== Mus musculus Lymphocyte-specific helicase (Hells) ==

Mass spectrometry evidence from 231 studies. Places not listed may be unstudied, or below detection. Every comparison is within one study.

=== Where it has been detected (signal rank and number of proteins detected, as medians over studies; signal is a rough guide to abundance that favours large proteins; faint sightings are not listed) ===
• spermatocytes; rank 180 of 7000 (1 study)
• spermatogonia; rank 210 of 5900 (2 studies, 150 to 280)
• B cells; rank 380 of 7500 (1 study)
• CGR8 cells; rank 370 of 6000 (1 study)
• ML-1 cells; rank 600 of 7000 (1 study)
• B16-F10 cells; rank 650 of 7400 (1 study)
• gastruloids; rank 540 of 5000 (1 study)
• E0771 cells; rank 610 of 6000 (1 study)
• embryonic stem cells; rank 640 of 4900 (26 studies, middle half 480 to 750)
• retinal progenitor cells; rank 680 of 4700 (1 study)
• blood progenitor cells; rank 910 of 8300 (1 study)
• immortalized macrophages; rank 710 of 4900 (1 study)
• anterior presomitic mesoderm; rank 930 of 7500 (1 study)
• head; rank 830 of 5800 (1 study)
• pluripotent stem cells; rank 930 of 7000 (1 study)
• bone marrow pro/pre-B cells; rank 720 of 4200 (1 study)
• KPK cells; rank 690 of 3700 (1 study)
• Th17 cells; rank 880 of 6000 (1 study)
• neural stem cells; rank 910 of 6000 (2 studies, 900 to 910)
• Th2 cells; rank 1000 of 7200 (2 studies, 720 to 1300)
• posterior presomitic mesoderm; rank 1000 of 7400 (1 study)
• somites; rank 1100 of 7500 (1 study)
• lung tumor; rank 850 of 4400 (1 study)
• Ba/F3 cells; rank 940 of 4900 (3 studies, 780 to 1300)
• lymph node T cells; rank 1100 of 7000 (1 study)
• MEF cells; rank 1000 of 5100 (1 study)
• N9 microglia; rank 1100 of 6300 (1 study)
• embryo head; rank 1200 of 7400 (1 study)
• γδT17 cells; rank 1100 of 6100 (1 study)
• bone marrow inflammatory monocytes; rank 1200 of 6700 (1 study)
• pre-B cells; rank 860 of 3100 (1 study)
• T cells; rank 1300 of 6800 (2 studies, 860 to 1700)
• muscle satellite cells; rank 820 of 2700 (1 study)
• J774A.1 cells; rank 1200 of 5900 (1 study)
• CD8+ T cells; rank 1300 of 6800 (12 studies, middle half 850 to 1700)
• MH22a cells; rank 1300 of 6300 (1 study)
• fibroblasts; rank 1100 of 4800 (1 study)
• cytotoxic T cells; rank 1300 of 6600 (5 studies, 980 to 1600)
• activated CD4+ T cells; rank 1100 of 4600 (2 studies)
• NSC-34 cells; rank 1300 of 6300 (1 study)
• KP-1 cells; rank 1000 of 3600 (1 study)
• BV-2 cells; rank 1300 of 6200 (3 studies, 1100 to 3500)
• BMA3.1A7 cells; rank 1300 of 5500 (1 study)
• colon epithelial cells; rank 1400 of 6200 (2 studies, 1300 to 1500)
• neocortex; rank 1300 of 5100 (1 study)
• lung adenocarcinoma cells; rank 1500 of 5500 (1 study)
• CLU177 cells; rank 1300 of 4100 (1 study)
• T-cell blasts; rank 1300 of 4100 (1 study)
• Hoxb8-FL cells; rank 1000 of 2600 (1 study)
• thymus; rank 1800 of 7900 (2 studies, 1700 to 1900)
• MutuDC cells; rank 1600 of 6400 (1 study)
• lung tumor-derived cells; rank 910 of 1800 (1 study)
• Hoxb8 progenitor cells; rank 1500 of 4800 (1 study)
• embryo; rank 1600 of 5400 (2 studies, 660 to 2500)
• Pfa1 cells; rank 1500 of 4100 (1 study)
• spinal cord neural stem cells; rank 1700 of 5400 (1 study)
• NIH-3T3 cells; rank 1700 of 5700 (5 studies, 1200 to 2400)
• AML12 cells; rank 1800 of 5600 (2 studies, 1600 to 1900)
• round spermatids; rank 1900 of 6100 (2 studies, 1800 to 1900)
• pancreatic cancer organoids; rank 1700 of 5100 (1 study)
• Neuro-2a cells; rank 2000 of 6900 (3 studies, 1700 to 2500)
• intestinal organoids; rank 1800 of 5300 (2 studies, 1600 to 2000)
• fetal liver HSPCs; rank 1500 of 3800 (1 study)
• MPC3 cells; rank 1300 of 2500 (1 study)
• induced regulatory T cells; rank 1600 of 3800 (1 study)
• activated B cells; rank 2300 of 7800 (2 studies, 1100 to 3500)
• immortalized bone marrow-derived macrophages; rank 1700 of 4300 (4 studies, 1600 to 2700)
• naive CD4+ T cells; rank 1500 of 3100 (1 study)
• hematopoietic progenitor cells; rank 2100 of 6600 (1 study)
• preCFU-E bone marrow progenitors; rank 1800 of 4400 (1 study)
• muscle stem cells; rank 2200 of 6900 (1 study)
• small cell lung cancer cells; rank 2000 of 5700 (1 study)
• embryonic fibroblasts; rank 2200 of 6400 (20 studies, middle half 1200 to 2800)
• CT26 cells; rank 1300 of 2100 (1 study)
• mIMCD-3 cells; rank 2000 of 5100 (2 studies, 840 to 3200)
• CD4+ T cells; rank 2400 of 7100 (6 studies, 1300 to 3500)
• RAW264.7 cells; rank 2100 of 5300 (3 studies, 2100 to 2700)
• lineage-negative bone marrow cells; rank 1800 of 4000 (1 study)
• preMegE bone marrow progenitors; rank 1900 of 4200 (1 study)
• MII oocytes; rank 2100 of 5200 (2 studies, 2000 to 2300)
• activated splenocytes; rank 2100 of 5000 (1 study)
• kidney medullary cells; rank 1900 of 4200 (1 study)
• Pfa1 embryonic fibroblasts; rank 1300 of 1900 (1 study)
• blastocyst; rank 2200 of 5100 (2 studies, 2100 to 2300)
• AML cells; rank 2300 of 5600 (1 study)
• late 1-cell embryo; rank 2400 of 5200 (2 studies, 2200 to 2600)
• LLC cells; rank 2400 of 5500 (1 study)
• LM3 cells; rank 2500 of 5800 (1 study)
• IMG microglial cells; rank 3000 of 7700 (2 studies, 2100 to 3800)
• testis; rank 2800 of 6600 (6 studies, 1600 to 5000)
• femur; rank 2800 of 6200 (1 study)
• spinal cord stem cell cultures; rank 3100 of 7700 (1 study)
• forearm bone; rank 2900 of 6400 (1 study)
• bone marrow monocytes; rank 2400 of 4100 (1 study)
• pelvis; rank 2900 of 6100 (1 study)
• GT1-7 cells; rank 2500 of 4200 (1 study)
• C2C12 cells; rank 3300 of 7200 (1 study)
• colon (Mus musculus with Citrobacter rodentium); rank 2700 of 4700 (1 study)
• bone marrow; rank 3500 of 7600 (2 studies, 3300 to 3700)
• calvaria; rank 2700 of 4600 (1 study)
• pancreatic epithelial cells; rank 3000 of 5400 (1 study)
• hepatoma cells; rank 3800 of 8600 (1 study)
• bone marrow-derived macrophages; rank 3300 of 6300 (3 studies, 2200 to 4000)
• mini-oocytes; rank 3300 of 6000 (1 study)
• spleen B cells; rank 3300 of 5900 (2 studies, 3000 to 3700)
• colon epithelium (Mus musculus with Citrobacter rodentium); rank 3500 of 6300 (1 study)
• late 2-cell embryo; rank 3200 of 5200 (2 studies, 2800 to 3500)
• cortical astrocytes; rank 3600 of 6500 (1 study)
• primary myoblasts; rank 3500 of 6000 (1 study)
• intestinal epithelial cells; rank 3900 of 7300 (1 study)
• colon; rank 4400 of 8800 (3 studies, 4400 to 5400)
• bEnd.3 cells; rank 3400 of 5300 (2 studies, 3100 to 3800)
• spleen; rank 4300 of 8200 (6 studies, 2300 to 5300)
• cancer-associated fibroblasts; rank 3600 of 5500 (1 study)
• Hepa 1-6 cells; rank 4300 of 7800 (1 study)
• lung; rank 4600 of 8800 (2 studies, 3500 to 5700)
• ileum; rank 3900 of 6100 (1 study)
• pancreatic cancer cells; rank 4300 of 7100 (1 study)
• MIN6 cells; rank 5400 of 8300 (1 study)

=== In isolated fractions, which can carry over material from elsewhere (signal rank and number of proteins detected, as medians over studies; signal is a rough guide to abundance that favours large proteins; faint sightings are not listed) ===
• embryonic fibroblasts, chromatin gradient fraction 3; rank 82 of 990 (1 study)
• leptotene/zygotene spermatocytes, chromatin; rank 110 of 1700 (1 study)
• embryonic stem cells, chromatin; rank 160 of 3400 (6 studies, 100 to 210)
• embryonic fibroblasts, chromatin gradient fraction 4; rank 130 of 1900 (1 study)
• epiblast stem cells, chromatin; rank 230 of 4000 (1 study)
• early differentiated embryonic stem cells, chromatin; rank 240 of 4200 (1 study)
• embryonic stem cells, nuclear extract; rank 210 of 3200 (2 studies, 190 to 230)
• embryonic stem cells, nucleus; rank 280 of 4200 (3 studies, 230 to 600)
• pluripotent stem cells, chromatin; rank 410 of 5600 (1 study)
• embryonic fibroblasts, chromatin gradient fraction 2; rank 370 of 1900 (1 study)
• embryonic stem cells, mitotic chromosomes; rank 540 of 3100 (1 study)
• C2C12 cells, nucleus; rank 880 of 5800 (1 study)
• stem cells, chromatin; rank 760 of 4300 (1 study)
• bone marrow, cytoplasm; rank 2300 of 8000 (1 study)

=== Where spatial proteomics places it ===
• nucleus, including nuclear pore complex; cortical neurons

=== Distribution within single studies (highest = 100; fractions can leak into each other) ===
• blastocyst 100, MII oocytes 74, late 1-cell embryo 63, morula 47, down to 4-cell embryo 30
• fractions of neural stem cells: nucleus 100, whole 30, cytosol 9

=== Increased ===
• primary B cells from mouse lymph nodes, activated in culture; LPS + IL-4 stimulation vs naive: 68x (n=3)
• primary B cells from mouse lymph nodes; activated vs naive: 29x (n=3)
• CD19+ B cells sorted from lymph nodes of adult C57BL/6 mice; LPS and IL-4 (24 h) vs naive: 11x (n=3)
• B cells purified from lymph nodes of adult C57BL/6 mice; anti-CD40 (40 h) vs naive: 20x (n=3)
• B cells purified from lymph nodes of adult C57BL/6 mice; anti-CD40 + IL-4 (40 h) vs naive: 63x (n=3)
• B cells purified from lymph nodes of adult C57BL/6 mice; anti-IgM (40 h) vs naive: 80x (n=3)
• B cells purified from lymph nodes of adult C57BL/6 mice; anti-IgM + anti-CD40 (40 h) vs naive: 89x (n=3); this study has 2 more such comparisons
• blastocysts from C57BL/6J female x PWK/PhJ male mice, cultured in vitro from 8-cell embryos vs full-grown oocytes of C57BL/6J female mice; blastocyst vs full-grown oocyte: quantified only in Blastocyst (n=2)
• flow-sorted bone marrow neutrophils of adult mice; Candida albicans infection (5 days) vs PBS injection: 4.2x (n=3)
• activated OT-1 CD8 T cells expanded in culture from mouse lymph nodes, fixed and sorted by cell cycle phase; late G1 (high phospho-Rb) vs G0/early G1 (low phospho-Rb): 1.6x (n=3)
• CD8+ T cells from wild-type mice; CD3/CD28 stimulation for 48 h vs not stimulated, Foxk1 knockout: 10x (n=4)
• EpCAM+ colonic epithelial cells sorted from distal colon of C57BL/6 mice; wild-type C. rodentium-attached cells (6 dpi) vs uninfected: 1.4x (n=3)
• mouse embryonic fibroblasts and early iPSC colonies during reprogramming with Yamanaka factors; day 3 vs day 0 of reprogramming, CYLD-deficient: 1.7x (n=3)
• mouse embryonic stem cells (E14TG2a) differentiated towards epiblast-like cells; 24 h of epiblast-like cell induction vs untreated: 1.9x (n=4)
• mouse embryonic stem cells (E14TG2a) differentiated towards epiblast-like cells; 48 h of epiblast-like cell induction vs untreated: 2.2x (n=4)
• epiblast-like cells differentiated for 48 h from mouse J1 embryonic stem cells vs naive mouse J1 embryonic stem cells cultured in 2i/LIF; epiblast-like cells (48 h differentiation) vs naive embryonic stem cells, both wild type: 2.1x (n=3)
• mouse iKras pancreatic ductal adenocarcinoma cells; Kras G12D induction (doxycycline 24 h) vs uninduced: 3x (n=2)
• intestinal epithelial cells isolated from the colon of mice; wild-type Citrobacter rodentium infection vs uninfected: 2.4x (n=2)
• neural stem cells differentiated in culture from mouse E14 embryonic stem cells; Mettl9 knockout vs wild type: 1.6x (n=3)
• oocytes isolated from mouse ovaries; postnatal day 15 vs day 10: 10x (n=6)
• sorted male germ cells from mouse testis; round spermatids vs late diplotene spermatocytes: 5.9x (n=3)
• flow-sorted splenic CD4+ T cells from Plasmodium chabaudi-infected mice at day 6 of infection; activated (CD11a-positive) vs control (CD11a-negative) CD4+ T cells, in wild-type mice: quantified only in WT activated (n=3)
• flow-sorted splenic CD4+ T cells from Plasmodium chabaudi-infected mice at day 6 of infection; activated (CD11a-positive) vs control (CD11a-negative) CD4+ T cells, in P2rx7 knockout mice: quantified only in P2rx7-/- activated (n=3)

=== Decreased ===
• splenic B cells from Cd23-cre mice activated for 24 h on CD40L-expressing feeder cells with IL-4; Eif4a1 knockout vs wild type: 2.1x (n=3)
• splenic follicular B cells from mice, sorted and activated in culture with anti-IgM and IL-4 for 24 h; Myc knockout vs control: 1.9x (n=3)
• primary B cells from mouse lymph nodes, activated in culture; rapamycin vs no rapamycin, both with anti-IgM + anti-CD40 + IL-4: 2.2x (n=3)
• primary B cells from mouse lymph nodes; MYCi361 vs untreated, both activated: 5.9x (n=3)
• splenic CD23+ B cells from mice, purified and stimulated in vitro; TLR9 ligand added vs none, in wild-type B cells stimulated with anti-IgM and anti-CD40: 1.6x (n=4)
• splenic CD23+ B cells from mice, purified and stimulated in vitro; TLR9 ligand added vs none, in Rock1 knockout B cells stimulated with anti-IgM and anti-CD40: 1.7x (n=4)
• mouse Ba/F3 cells expressing FLT3-ITD with the insertion in the juxtamembrane domain; quizartinib (24 h) vs untreated: 3x (n=4)
• mouse Ba/F3 cells expressing FLT3-ITD with the insertion in the tyrosine kinase domain; quizartinib (24 h) vs untreated: 2.3x (n=4)
• subcellular fractions of mouse Ba/F3 cells expressing FLT3-ITD in the juxtamembrane domain; midostaurin (100 nM, 24 h) vs untreated: 3x (n=3)
• mouse brain endothelial bEnd.3 cells; 5 uM corticosterone (24 h) vs medium control: 2.3x (n=5)
• membrane fraction of bone marrow cells from INR leukemic mice co-cultured with bone marrow endothelial cells; Compound 27 Elovl1 inhibitor (7 days) vs vehicle: 2.2x (n=3)
• sorted CD45-intermediate B220-intermediate IgM-negative pro- and pre-B cell precursors from bone marrow of mice; leukemia with heterozygous mutant IL7R vs control pro/pre-B cells: 1.6x (n=3)
• cultured Kras-driven mouse cancer cells (PMXS vector control line); 24 h starvation vs untreated: 1.5x (n=3)
• EpCAM+ colonic epithelial cells sorted from distal colon of C57BL/6 mice; C. rodentium-attached vs non-attached cells, wild-type infection at 6 dpi: 2.2x (n=3)
• cultured mouse cells with mutant ZNG1 vs cultured mouse cells with wild-type ZNG1; ZNG1 mutant vs wild type, both with Beng50: 1.6x (n=4)
• cultured early preimplantation embryos of mice; cycloheximide (12 h) vs untreated (12 h): 2.8x (n=2)
• ribosome-associated proteins enriched by RAPIDASH from mouse E14 embryonic stem cells vs ribosome-containing sucrose cushion pellet from mouse E14 embryonic stem cells; RAPIDASH eluate vs sucrose cushion pellet: 1.5x (n=3)
• mouse EPP2 pancreatic cancer cells with doxycycline-induced Cas9; Ctu1 knockout vs control, both with 50 nM rapamycin: 2.1x (n=5)
• mouse EPP2 pancreatic cancer cells with doxycycline-induced Cas9; Elp3 knockout vs control, both with 50 nM rapamycin: 2.3x (n=5)
• mouse EPP2 pancreatic cancer cells with doxycycline-induced Cas9; 50 nM rapamycin (40 h) vs DMSO in Ctu1 knockout cells: 2x (n=5)
• mouse EPP2 pancreatic cancer cells with doxycycline-induced Cas9; 50 nM rapamycin (40 h) vs DMSO in Elp3 knockout cells: 2x (n=5)
• mouse embryonic stem cell-derived gastruloids; 96 h vs 0 h: 1.8x (n=3)
• mouse embryonic stem cell-derived gastruloids; 120 h vs 0 h: 1.8x (n=3)
• mouse embryonic stem cell-derived gastruloids; 72 h vs 0 h: 1.8x (n=3)
• neutrophils differentiated from mouse Hoxb8 cells for 4 days vs mouse Hoxb8 cell-derived progenitors, before differentiation; day 4 neutrophils vs day 0 progenitors, control cells: 4.4x (n=3)
• immortalized mouse macrophages (wild type); LPS (6 h) vs untreated: 1.5x (n=3)
• immortalized mouse macrophages with CRISPR MARCKS knockout; LPS (6 h) vs untreated, in MARCKS knockout cells: 1.7x (n=3)
• mini-gut organoids grown from mouse Lgr5+ intestinal stem cells in Matrigel; differentiated enterocyte-like state (Wnt inhibition with IWP-2) vs crypt-like state (Wnt stimulation with CHIR99021): 13x (n=3)
• mini-gut organoids grown in Matrigel from mouse Lgr5+ intestinal stem cells; differentiated (Wnt inhibition, IWP-2) vs crypt-like (Wnt stimulation, CHIR99021): 12x (n=3)
• J774.2 mouse macrophage cells; Mycobacterium tuberculosis infection (MOI 5, 24 h) vs uninfected: 1.8x (n=3)
• mouse oocytes and preimplantation embryos; late 2-cell embryo vs late 1-cell embryo: 1.8x (n=3)
• mouse macrophages in culture; Neisseria OMVs (50 µg/mL, 24 h) vs PBS: 10x (n=3)
• cultured primary mouse mast cells; IgE and IL-4 vs untreated: 1.7x (n=4)
• cultured primary mouse mast cells; IgE, IL-4 and IL-33 vs untreated: 1.6x (n=4)
• neocortex lysate of CD-1 mice; E15.5 vs E14: 3.1x (n=3)
• oocytes isolated from mouse ovaries; postnatal day 5 vs day 2: 2.2x (n=6)
• mouse RAW264.7 macrophage cell line; IFN-γ and LPS (24 h) vs untreated: 3.1x (n=3, technical repeats)
• RAW264.7-Dox-Cas9 mouse macrophage cells with Cas9 induced by doxycycline; LPS vs untreated, in ROSA control knockout cells: 2.1x (n=3)
• sorted male germ cells from mouse testis; early pachytene vs zygotene spermatocytes: 3.2x (n=3)
• sorted male germ cells from mouse testis; early diplotene vs late pachytene spermatocytes: 2.3x (n=3)
• spleen of C57BL/6J mice; 4 weeks vs 1 week of age: 2.1x (n=10)
• spleen of C57BL/6J mice; 8 weeks vs 4 weeks of age: 1.9x (n=10)
• splenic B cells from adult C57BL/6J mice; fluvastatin pre-treatment vs none, both LPS + IL-4 in normal medium: 1.6x (n=4)

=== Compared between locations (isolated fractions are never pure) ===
• Mus musculus bone marrow monocytes; CD11b-high vs CD11b-low precursors, both from control mice: 2.2x lower (n=4)
• fractions of E14 mouse embryonic stem cells; nuclear extract vs cytosolic fraction: 18x higher (n=2)
• Mus musculus; Lgr5-high cells vs Lgr5-low cells: 1.7x higher (n=12)
• mouse neural stem cells; nucleus vs whole cell input: 3.3x higher (n=4)
• mouse neural stem cells; nucleus vs cytosol: 11x higher (n=4)
• Mus musculus T-cell blasts; TIS vs parental cell lysate: 7.6x lower (n=3)
• Mus musculus T-cell blasts; TIS vs parental cell lysate: 7.7x lower (n=3)

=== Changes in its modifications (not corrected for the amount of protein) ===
• S133 phosphorylation (Q60848): hippocampus of adult male C57BL/6N mice; pilocarpine-induced status epilepticus vs mock treatment, both 4 h after, diazepam given to both: 1.8x higher (n=4)
• S486 phosphorylation (Q60848): mouse Ba/F3 cells expressing FLT3-ITD with the insertion in the juxtamembrane domain; quizartinib (24 h) vs untreated: 2x lower (n=4)
• S486 phosphorylation (Q60848): ULK1/ULK2 double knockout mouse embryonic fibroblasts; HBSS starvation (1 h) vs fed DMEM, in ULK1-re-expressing cells: 1.9x lower (n=5)
• S486 phosphorylation (Q60848): mouse mammary tumour cells with a conditional p38a (Mapk14) allele, SILAC-labelled cultures, phosphopeptide-enriched; p38a deletion (4-hydroxytamoxifen) vs ethanol vehicle: 1.8x lower (n=7)
• S486 phosphorylation (Q60848): mouse NIH3T3 cell clones stably expressing human Erk1; day 3 vs day 1 after plating, wild-type Erk1: 5.5x lower (n=3)
• S486 phosphorylation (Q60848): mouse NIH3T3 cell clones stably expressing human Erk1; day 3 vs day 1 after plating, Erk1 R84H: 5.3x lower (n=3)
• S486 phosphorylation (Q60848): mouse NIH3T3 cell clones stably expressing human Erk1; day 3 vs day 1 after plating, Erk1 R84S: 3x lower (n=3)
• S486 phosphorylation (Q60848): mouse NMuMG mammary epithelial cells stably expressing the indicated construct; full-length Fgfr2 overexpression vs GFP: 1.8x lower (n=4)
• S486 phosphorylation (Q60848): mouse NMuMG mammary epithelial cells stably expressing the indicated construct; Fgfr2 lacking exon 18 overexpression vs GFP: 2.6x lower (n=4)
• S498 phosphorylation (Q60848): mouse Ba/F3 pro-B cells expressing JAK2; ruxolitinib and EPO vs EPO alone, wild-type JAK2: 4.5x lower (n=4)
• S498 phosphorylation (Q60848): mouse Ba/F3 pro-B cells expressing JAK2 V617F; MEK inhibitor vs DMSO: 1.8x lower (n=4)
• S498 phosphorylation (Q60848): mouse Ba/F3 cells expressing FLT3-ITD with the insertion in the tyrosine kinase domain; quizartinib (24 h) vs untreated: 2.2x lower (n=4)
• S498 phosphorylation (Q60848): mouse embryonic stem cells grown in SILAC medium; etoposide (0.5 µM, 4 h) vs untreated: 2x lower (n=2)
• S498 phosphorylation (Q60848): mouse mammary tumour cells with a conditional p38a (Mapk14) allele, SILAC-labelled cultures, phosphopeptide-enriched; p38a deletion (4-hydroxytamoxifen) vs ethanol vehicle: 2.3x lower (n=7)
• S745 phosphorylation (Q60848): mouse Ba/F3 pro-B cells expressing JAK2; EPO vs untreated, wild-type JAK2: quantified only in WT EPO (n=4)
• S815 phosphorylation (Q60848): mouse embryonic stem cells (E14TG2a) differentiated towards epiblast-like cells; 72 h of epiblast-like cell induction vs untreated: 8.9x higher (n=4)